# yghA – possible oxidoreductase in Salmonella enterica [FQ312003.1_prot_CBW19230.1_3138]

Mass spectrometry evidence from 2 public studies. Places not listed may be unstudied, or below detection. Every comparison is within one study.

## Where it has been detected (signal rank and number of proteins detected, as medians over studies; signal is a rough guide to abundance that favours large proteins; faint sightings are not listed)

- cultured cells: no. 150 of 1600 (2 studies, 150 to 160)

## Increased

- Salmonella enterica serovar Typhimurium SL1344 cultures grown in LB 0.3 M NaCl for 4 h; 1 mM indole vs mock: 1.5x (n=4)
- Salmonella enterica serovar Typhimurium SL1344 cultures grown in LB 0.3 M NaCl for 4 h; 1 mM 6-methylindole vs mock: 1.5x (n=4)
- Salmonella enterica serovar Typhimurium SL1344 cultures grown in LB 0.3 M NaCl for 4 h; 1 mM 7-methylindole vs mock: 1.7x (n=4)